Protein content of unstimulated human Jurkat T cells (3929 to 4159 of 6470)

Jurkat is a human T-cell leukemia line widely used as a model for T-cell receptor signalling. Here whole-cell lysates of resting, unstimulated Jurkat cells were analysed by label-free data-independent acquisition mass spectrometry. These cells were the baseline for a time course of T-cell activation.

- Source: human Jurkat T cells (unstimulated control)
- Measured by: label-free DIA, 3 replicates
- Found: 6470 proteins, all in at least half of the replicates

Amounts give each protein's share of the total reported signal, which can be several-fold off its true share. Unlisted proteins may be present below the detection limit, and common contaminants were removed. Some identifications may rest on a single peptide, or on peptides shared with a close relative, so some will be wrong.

3929. PIGU – GPI-anchor transamidase component PIGU [Q9H490]; 19 ppm
3930. PTDSS2 – Phosphatidylserine synthase 2 [Q9BVG9]; 19 ppm
3931. KRT8/GFAP/KRT4/… – Keratin, type II cytoskeletal 8 [P05787]; 19 ppm, seen in 2 of 3
3932. PTDSS1 – Phosphatidylserine synthase 1 [P48651]; 19 ppm
3933. USF2 – Upstream stimulatory factor 2 [Q15853]; 19 ppm
3934. EML4 – Echinoderm microtubule-associated protein-like 4 [Q9HC35]; 19 ppm
3935. FBXL18 – F-box/LRR-repeat protein 18 [Q96ME1]; 19 ppm
3936. C2CD2L – Phospholipid transfer protein C2CD2L [O14523]; 19 ppm
3937. UBL7 – Ubiquitin-like protein 7 [Q96S82]; 19 ppm
3938. GTF2H1 – General transcription factor IIH subunit 1 [P32780]; 19 ppm
3939. BET1L – BET1-like protein [Q9NYM9]; 19 ppm
3940. EML2 – Echinoderm microtubule-associated protein-like 2 [O95834]; 19 ppm
3941. ABLIM1 – Actin-binding LIM protein 1 [O14639]; 19 ppm
3942. TIMM22 – Mitochondrial import inner membrane translocase subunit Tim22 [Q9Y584]; 19 ppm
3943. POLE4 – DNA polymerase epsilon subunit 4 [Q9NR33]; 19 ppm
3944. SLC25A29 – Mitochondrial basic amino acids transporter [Q8N8R3]; 19 ppm
3945. HACD2 – Very-long-chain (3R)-3-hydroxyacyl-CoA dehydratase 2 [Q6Y1H2]; 19 ppm
3946. SLC25A46 – Mitochondrial outer membrane protein SLC25A46 [Q96AG3]; 19 ppm
3947. KIF14 – Kinesin-like protein KIF14 [Q15058]; 19 ppm
3948. POGLUT2 – Protein O-glucosyltransferase 2 [Q6UW63]; 19 ppm
3949. ACSL1 – Long-chain-fatty-acid--CoA ligase 1 [P33121]; 19 ppm
3950. RAB11FIP1 – Rab11 family-interacting protein 1 [Q6WKZ4]; 19 ppm
3951. DCAF16 – DDB1- and CUL4-associated factor 16 [Q9NXF7]; 19 ppm
3952. PCK2 – Phosphoenolpyruvate carboxykinase [GTP], mitochondrial [Q16822]; 19 ppm
3953. CSTF2T – Cleavage stimulation factor subunit 2 tau variant [Q9H0L4]; 19 ppm
3954. JAGN1 – Protein jagunal homolog 1 [Q8N5M9]; 19 ppm
3955. SIX6 – Homeobox protein SIX6 [O95475]; 19 ppm
3956. ANKRD10 – Ankyrin repeat domain-containing protein 10 [Q9NXR5]; 19 ppm
3957. SLC39A14 – Metal cation symporter ZIP14 [Q15043]; 19 ppm
3958. CEP44 – Centrosomal protein of 44 kDa [Q9C0F1]; 19 ppm
3959. GALNT1 – Polypeptide N-acetylgalactosaminyltransferase 1 [Q10472]; 19 ppm
3960. PARD6B – Partitioning defective 6 homolog beta [Q9BYG5]; 19 ppm
3961. PLCB3 – 1-phosphatidylinositol 4,5-bisphosphate phosphodiesterase beta-3 [Q01970]; 18 ppm
3962. TARS2 – Threonine--tRNA ligase, mitochondrial [Q9BW92]; 18 ppm
3963. AKAP17A – A-kinase anchor protein 17A [Q02040]; 18 ppm
3964. R3HCC1 – R3H and coiled-coil domain-containing protein 1 [Q9Y3T6]; 18 ppm
3965. RPAP1 – RNA polymerase II-associated protein 1 [Q9BWH6]; 18 ppm
3966. SYNRG – Synergin gamma [Q9UMZ2]; 18 ppm
3967. ATRN – Attractin [O75882]; 18 ppm
3968. ASCC3 – Activating signal cointegrator 1 complex subunit 3 [Q8N3C0]; 18 ppm
3969. INPP5B – Type II inositol 1,4,5-trisphosphate 5-phosphatase [P32019]; 18 ppm
3970. LCLAT1 – Lysocardiolipin acyltransferase 1 [Q6UWP7]; 18 ppm
3971. YBX2 – Y-box-binding protein 2 [Q9Y2T7]; 18 ppm
3972. KBTBD11 – Kelch repeat and BTB domain-containing protein 11 [O94819]; 18 ppm
3973. KIF1B – Kinesin-like protein KIF1B [O60333]; 18 ppm
3974. NAT14 – Probable N-acetyltransferase 14 [Q8WUY8]; 18 ppm
3975. NSUN6 – tRNA (cytosine(72)-C(5))-methyltransferase NSUN6 [Q8TEA1]; 18 ppm
3976. GTSE1 – G2 and S phase-expressed protein 1 [Q9NYZ3]; 18 ppm
3977. ESS2 – Splicing factor ESS-2 homolog [Q96DF8]; 18 ppm
3978. MRPS14 – Small ribosomal subunit protein uS14m [O60783]; 18 ppm
3979. RAP1A – Ras-related protein Rap-1A [P62834]; 18 ppm
3980. PHF23 – PHD finger protein 23 [Q9BUL5]; 18 ppm
3981. PNISR – Arginine/serine-rich protein PNISR [Q8TF01]; 18 ppm
3982. BORCS5 – BLOC-1-related complex subunit 5 [Q969J3]; 18 ppm
3983. COA3 – Cytochrome c oxidase assembly factor 3 homolog, mitochondrial [Q9Y2R0]; 18 ppm
3984. NNMT – Nicotinamide N-methyltransferase [P40261]; 18 ppm
3985. COA4 – Cytochrome c oxidase assembly factor 4 homolog, mitochondrial [Q9NYJ1]; 18 ppm
3986. GNAO1 – Guanine nucleotide-binding protein G(o) subunit alpha [P09471]; 18 ppm
3987. THNSL1 – Threonine synthase-like 1 [Q8IYQ7]; 18 ppm
3988. TRIM4 – E3 ubiquitin-protein ligase TRIM4 [Q9C037]; 18 ppm
3989. INTS5 – Integrator complex subunit 5 [Q6P9B9]; 18 ppm
3990. TOPBP1 – DNA topoisomerase 2-binding protein 1 [Q92547]; 18 ppm
3991. DTNBP1 – Dysbindin [Q96EV8]; 18 ppm
3992. VPS45 – Vacuolar protein sorting-associated protein 45 [Q9NRW7]; 18 ppm
3993. SP100 – Nuclear autoantigen Sp-100 [P23497]; 18 ppm
3994. ZZEF1 – Zinc finger ZZ-type and EF-hand domain-containing protein 1 [O43149]; 18 ppm
3995. CSF1R/MAPK6 – Macrophage colony-stimulating factor 1 receptor [P07333]; 18 ppm
3996. RABEP2 – Rab GTPase-binding effector protein 2 [Q9H5N1]; 18 ppm
3997. PELI2 – E3 ubiquitin-protein ligase pellino homolog 2 [Q9HAT8]; 18 ppm
3998. HECTD3 – E3 ubiquitin-protein ligase HECTD3 [Q5T447]; 18 ppm
3999. VPS33B – Vacuolar protein sorting-associated protein 33B [Q9H267]; 18 ppm
4000. INTS8 – Integrator complex subunit 8 [Q75QN2]; 18 ppm
4001. SMG1 – Serine/threonine-protein kinase SMG1 [Q96Q15]; 18 ppm
4002. NOPCHAP1 – NOP protein chaperone 1 [Q8N5I9]; 18 ppm
4003. SIVA1 – Apoptosis regulatory protein Siva [O15304]; 18 ppm
4004. MBOAT7 – Membrane-bound acylglycerophosphatidylinositol O-acyltransferase MBOAT7 [Q96N66]; 18 ppm
4005. NDC1 – Nucleoporin NDC1 [Q9BTX1]; 18 ppm
4006. IKBKB – Inhibitor of nuclear factor kappa-B kinase subunit beta [O14920]; 18 ppm
4007. AGO2 – Protein argonaute-2 [Q9UKV8]; 18 ppm
4008. C18orf32 – UPF0729 protein C18orf32 [Q8TCD1]; 18 ppm
4009. TRRAP – Transformation/transcription domain-associated protein [Q9Y4A5]; 18 ppm
4010. GADD45GIP1 – Large ribosomal subunit protein mL64 [Q8TAE8]; 18 ppm
4011. BICD2 – Protein bicaudal D homolog 2 [Q8TD16]; 18 ppm
4012. LEMD3 – Inner nuclear membrane protein Man1 [Q9Y2U8]; 18 ppm
4013. RPUSD2 – Pseudouridylate synthase RPUSD2 [Q8IZ73]; 18 ppm
4014. SETD1A – Histone-lysine N-methyltransferase SETD1A [O15047]; 18 ppm
4015. SGF29 – SAGA-associated factor 29 [Q96ES7]; 18 ppm
4016. B3GAT3 – Galactosylgalactosylxylosylprotein 3-beta-glucuronosyltransferase 3 [O94766]; 18 ppm
4017. ABCB8 – Mitochondrial potassium channel ATP-binding subunit [Q9NUT2]; 18 ppm
4018. TMEM87A – Transmembrane protein 87A [Q8NBN3]; 18 ppm
4019. XAF1 – XIAP-associated factor 1 [Q6GPH4]; 18 ppm
4020. VTI1B – Vesicle transport through interaction with t-SNAREs homolog 1B [Q9UEU0]; 18 ppm
4021. KCTD5 – BTB/POZ domain-containing protein KCTD5 [Q9NXV2]; 18 ppm
4022. PPP3CC – Serine/threonine-protein phosphatase 2B catalytic subunit gamma isoform [P48454]; 18 ppm
4023. ABHD17B – Alpha/beta hydrolase domain-containing protein 17B [Q5VST6]; 18 ppm
4024. ARIH2 – E3 ubiquitin-protein ligase ARIH2 [O95376]; 18 ppm
4025. RNASEH1 – Ribonuclease H1 [O60930]; 18 ppm
4026. DPH5 – Diphthine methyl ester synthase [Q9H2P9]; 18 ppm
4027. SAA4 – Serum amyloid A-4 protein [P35542]; 18 ppm
4028. ZNF593 – Zinc finger protein 593 [O00488]; 18 ppm
4029. FDX1 – Adrenodoxin, mitochondrial [P10109]; 18 ppm
4030. ANAPC1 – Anaphase-promoting complex subunit 1 [Q9H1A4]; 18 ppm
4031. PDCD2 – Programmed cell death protein 2 [Q16342]; 18 ppm
4032. MRGBP – MRG/MORF4L-binding protein [Q9NV56]; 18 ppm
4033. JTB – Protein JTB [O76095]; 18 ppm
4034. PUM2 – Pumilio homolog 2 [Q8TB72]; 18 ppm
4035. GLTP – Glycolipid transfer protein [Q9NZD2]; 18 ppm
4036. ARRB1 – Beta-arrestin-1 [P49407]; 18 ppm
4037. TTK – Dual specificity protein kinase TTK [P33981]; 18 ppm
4038. ABCB7 – Iron-sulfur clusters transporter ABCB7, mitochondrial [O75027]; 18 ppm
4039. CLIP1 – CAP-Gly domain-containing linker protein 1 [P30622]; 18 ppm
4040. RALGAPB – Ral GTPase-activating protein subunit beta [Q86X10]; 18 ppm
4041. BCL10 – B-cell lymphoma/leukemia 10 [O95999]; 18 ppm
4042. VIPAS39 – Spermatogenesis-defective protein 39 homolog [Q9H9C1]; 18 ppm
4043. RBFA – Putative ribosome-binding factor A, mitochondrial [Q8N0V3]; 18 ppm
4044. CRIPT – Cysteine-rich PDZ-binding protein [Q9P021]; 18 ppm
4045. MIS18A – Protein Mis18-alpha [Q9NYP9]; 18 ppm
4046. C4A/C4B – Complement C4-A [P0C0L4]; 18 ppm
4047. DCP1A – mRNA-decapping enzyme 1A [Q9NPI6]; 18 ppm
4048. NAA16/NAA15 – N-alpha-acetyltransferase 16, NatA auxiliary subunit [Q6N069]; 18 ppm
4049. CD28 – T-cell-specific surface glycoprotein CD28 [P10747]; 18 ppm
4050. CMPK2 – UMP-CMP kinase 2, mitochondrial [Q5EBM0]; 18 ppm
4051. PTPN23 – Tyrosine-protein phosphatase non-receptor type 23 [Q9H3S7]; 18 ppm
4052. FBXO21 – F-box only protein 21 [O94952]; 18 ppm
4053. RDH13 – Retinol dehydrogenase 13 [Q8NBN7]; 18 ppm
4054. CUEDC2 – CUE domain-containing protein 2 [Q9H467]; 18 ppm
4055. ERLIN2 – Erlin-2 [O94905]; 18 ppm
4056. LUZP1 – Leucine zipper protein 1 [Q86V48]; 18 ppm
4057. POLR1E – DNA-directed RNA polymerase I subunit RPA49 [Q9GZS1]; 18 ppm
4058. PPFIA3/PPFIA1 – Liprin-alpha-3 [O75145]; 18 ppm
4059. MRM1 – rRNA methyltransferase 1, mitochondrial [Q6IN84]; 18 ppm
4060. VPS18 – Vacuolar protein sorting-associated protein 18 homolog [Q9P253]; 18 ppm
4061. YJU2 – Splicing factor YJU2 [Q9BW85]; 17 ppm
4062. CENPC – Centromere protein C [Q03188]; 17 ppm
4063. MRM3 – rRNA methyltransferase 3, mitochondrial [Q9HC36]; 17 ppm
4064. BMI1 – Polycomb complex protein BMI-1 [P35226]; 17 ppm
4065. GPR89A/GPR89B – Golgi pH regulator A [B7ZAQ6]; 17 ppm
4066. ZNF609 – Zinc finger protein 609 [O15014]; 17 ppm
4067. ORC4 – Origin recognition complex subunit 4 [O43929]; 17 ppm
4068. MAPT – Microtubule-associated protein tau [P10636]; 17 ppm
4069. TSEN54 – tRNA-splicing endonuclease subunit Sen54 [Q7Z6J9]; 17 ppm
4070. JUNB – Transcription factor JunB [P17275]; 17 ppm
4071. NECTIN1 – Nectin-1 [Q15223]; 17 ppm
4072. ZNRF2 – E3 ubiquitin-protein ligase ZNRF2 [Q8NHG8]; 17 ppm
4073. TASOR – Protein TASOR [Q9UK61]; 17 ppm
4074. HAUS8 – HAUS augmin-like complex subunit 8 [Q9BT25]; 17 ppm
4075. LAMTOR2 – Ragulator complex protein LAMTOR2 [Q9Y2Q5]; 17 ppm
4076. ATG16L1 – Autophagy-related protein 16-1 [Q676U5]; 17 ppm
4077. SPAST – Spastin [Q9UBP0]; 17 ppm
4078. C19orf47 – Uncharacterized protein C19orf47 [Q8N9M1]; 17 ppm
4079. SECISBP2L – Selenocysteine insertion sequence-binding protein 2-like [Q93073]; 17 ppm
4080. WDR55 – WD repeat-containing protein 55 [Q9H6Y2]; 17 ppm
4081. NUDT15 – Nucleotide triphosphate diphosphatase NUDT15 [Q9NV35]; 17 ppm
4082. DCUN1D1 – DCN1-like protein 1 [Q96GG9]; 17 ppm
4083. CHP1 – Calcineurin B homologous protein 1 [Q99653]; 17 ppm
4084. XRN1 – 5'-3' exoribonuclease 1 [Q8IZH2]; 17 ppm
4085. FSAF1 – 40S small subunit processome assembly factor 1 [Q8NDD1]; 17 ppm
4086. GOLGA4 – Golgin subfamily A member 4 [Q13439]; 17 ppm
4087. UNG – Uracil-DNA glycosylase [P13051]; 17 ppm
4088. UBE2C – Ubiquitin-conjugating enzyme E2 C [O00762]; 17 ppm
4089. BUB1B – Mitotic checkpoint serine/threonine-protein kinase BUB1 beta [O60566]; 17 ppm
4090. WDR89 – WD repeat-containing protein 89 [Q96FK6]; 17 ppm
4091. PGK2 – Phosphoglycerate kinase 2 [P07205]; 17 ppm
4092. MYO7B – Unconventional myosin-VIIb [Q6PIF6]; 17 ppm
4093. HERC5 – E3 ISG15--protein ligase HERC5 [Q9UII4]; 17 ppm
4094. B4GAT1 – Beta-1,4-glucuronyltransferase 1 [O43505]; 17 ppm
4095. FBXO7 – F-box only protein 7 [Q9Y3I1]; 17 ppm
4096. MRPL27 – Large ribosomal subunit protein bL27m [Q9P0M9]; 17 ppm
4097. GPATCH8 – G patch domain-containing protein 8 [Q9UKJ3]; 17 ppm
4098. FMC1 – Protein FMC1 homolog [Q96HJ9]; 17 ppm
4099. FNBP4 – Formin-binding protein 4 [Q8N3X1]; 17 ppm
4100. NACC1 – Nucleus accumbens-associated protein 1 [Q96RE7]; 17 ppm
4101. RBM22 – Pre-mRNA-splicing factor RBM22 [Q9NW64]; 17 ppm
4102. NIPA1 – Magnesium transporter NIPA1 [Q7RTP0]; 17 ppm
4103. HJURP – Holliday junction recognition protein [Q8NCD3]; 17 ppm
4104. XPA – DNA repair protein complementing XP-A cells [P23025]; 17 ppm
4105. CIAO2A – Cytosolic iron-sulfur assembly component 2A [Q9H5X1]; 17 ppm
4106. PSD4 – PH and SEC7 domain-containing protein 4 [Q8NDX1]; 17 ppm
4107. METTL2B – tRNA N(3)-cytidine methyltransferase METTL2B [Q6P1Q9]; 17 ppm
4108. SGPL1 – Sphingosine-1-phosphate lyase 1 [O95470]; 17 ppm
4109. DNMT3B/DNMT3A – DNA (cytosine-5)-methyltransferase 3B [Q9UBC3]; 17 ppm
4110. HMGCL – Hydroxymethylglutaryl-CoA lyase, mitochondrial [P35914]; 17 ppm
4111. LNPK – Endoplasmic reticulum junction formation protein lunapark [Q9C0E8]; 17 ppm
4112. ANLN – Anillin [Q9NQW6]; 17 ppm
4113. MED14 – Mediator of RNA polymerase II transcription subunit 14 [O60244]; 17 ppm
4114. EEA1 – Early endosome antigen 1 [Q15075]; 17 ppm
4115. MRRF – Ribosome-recycling factor, mitochondrial [Q96E11]; 17 ppm
4116. TOX – Thymocyte selection-associated high mobility group box protein TOX [O94900]; 17 ppm
4117. SPAG5 – Sperm-associated antigen 5 [Q96R06]; 17 ppm
4118. WDR62 – WD repeat-containing protein 62 [O43379]; 17 ppm
4119. TMEM128 – Transmembrane protein 128 [Q5BJH2]; 17 ppm
4120. RSBN1 – Lysine-specific demethylase 9 [Q5VWQ0]; 17 ppm
4121. NTHL1 – Endonuclease III-like protein 1 [P78549]; 17 ppm
4122. TSPAN7 – Tetraspanin-7 [P41732]; 17 ppm
4123. PRKCI – Protein kinase C iota type [P41743]; 17 ppm
4124. MRPL55 – Large ribosomal subunit protein mL55 [Q7Z7F7]; 17 ppm
4125. METTL15 – 12S rRNA N(4)-cytidine methyltransferase METTL15 [A6NJ78]; 17 ppm
4126. VPS26C – Vacuolar protein sorting-associated protein 26C [O14972]; 17 ppm
4127. PMS2 – Mismatch repair endonuclease PMS2 [P54278]; 17 ppm
4128. PGM3 – Phosphoacetylglucosamine mutase [O95394]; 17 ppm
4129. BCS1L – Mitochondrial chaperone BCS1 [Q9Y276]; 17 ppm
4130. RANBP9 – Ran-binding protein 9 [Q96S59]; 17 ppm
4131. SLC7A6OS – Probable RNA polymerase II nuclear localization protein SLC7A6OS [Q96CW6]; 17 ppm
4132. CRELD2 – Protein disulfide isomerase CRELD2 [Q6UXH1]; 17 ppm
4133. ACTBL2 – Beta-actin-like protein 2 [Q562R1]; 17 ppm
4134. GABARAP – Gamma-aminobutyric acid receptor-associated protein [O95166]; 17 ppm
4135. GOLM2 – Protein GOLM2 [Q6P4E1]; 17 ppm
4136. SFT2D2 – Vesicle transport protein SFT2B [O95562]; 17 ppm
4137. ZC3H4 – Zinc finger CCCH domain-containing protein 4 [Q9UPT8]; 17 ppm
4138. PNPLA6 – Patatin-like phospholipase domain-containing protein 6 [Q8IY17]; 17 ppm
4139. FARS2 – Phenylalanine--tRNA ligase, mitochondrial [O95363]; 17 ppm
4140. STUB1 – E3 ubiquitin-protein ligase CHIP [Q9UNE7]; 17 ppm
4141. TAF5 – Transcription initiation factor TFIID subunit 5 [Q15542]; 17 ppm
4142. NSMCE1 – Non-structural maintenance of chromosomes element 1 homolog [Q8WV22]; 17 ppm
4143. TNKS1BP1 – 182 kDa tankyrase-1-binding protein [Q9C0C2]; 17 ppm
4144. FDX2 – Ferredoxin-2, mitochondrial [Q6P4F2]; 17 ppm
4145. ABHD11 – sn-1-specific diacylglycerol lipase ABHD11 [Q8NFV4]; 17 ppm
4146. SELENOF – Selenoprotein F [O60613]; 17 ppm
4147. BLTP1 – Bridge-like lipid transfer protein family member 1 [Q2LD37]; 17 ppm
4148. STARD7 – StAR-related lipid transfer protein 7, mitochondrial [Q9NQZ5]; 17 ppm
4149. DDX52 – Probable ATP-dependent RNA helicase DDX52 [Q9Y2R4]; 17 ppm
4150. PRKCH – Protein kinase C eta type [P24723]; 17 ppm
4151. POU3F1 – POU domain, class 3, transcription factor 1 [Q03052]; 17 ppm
4152. MFF – Mitochondrial fission factor [Q9GZY8]; 17 ppm
4153. PPIL2 – RING-type E3 ubiquitin-protein ligase PPIL2 [Q13356]; 17 ppm
4154. MGME1 – Mitochondrial genome maintenance exonuclease 1 [Q9BQP7]; 17 ppm
4155. UBE2Q1 – Ubiquitin-conjugating enzyme E2 Q1 [Q7Z7E8]; 17 ppm
4156. TSEN15 – tRNA-splicing endonuclease subunit Sen15 [Q8WW01]; 17 ppm
4157. RBMXL1 – RNA binding motif protein, X-linked-like-1 [Q96E39]; 17 ppm
4158. TBC1D10B – TBC1 domain family member 10B [Q4KMP7]; 17 ppm
4159. TRIAP1 – TP53-regulated inhibitor of apoptosis 1 [O43715]; 17 ppm